## MGDG 18:1_18:3

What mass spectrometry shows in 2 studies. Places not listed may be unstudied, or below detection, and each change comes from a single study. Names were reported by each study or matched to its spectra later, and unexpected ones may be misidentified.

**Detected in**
* aerial parts (Arabidopsis thaliana)	1 study
* shoot (Arabidopsis thaliana)	1 study
* fruit (Fragaria x ananassa)	1 study
* leaf (Lactuca sativa)	1 study
* fruit (Malus domestica)	1 study
* leaf (Ocimum basilicum)	1 study
* aerial parts (Oryza sativa)	1 study
* fruit (Solanum lycopersicum)	1 study
* aerial parts (Solanum melongena)	1 study

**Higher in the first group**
* upper-ground parts of 17-day-old Arabidopsis thaliana Col-0 plants grown on agar plates; heat stress (38 °C, 1 day) vs control (22 °C): 2.6-fold (n=3)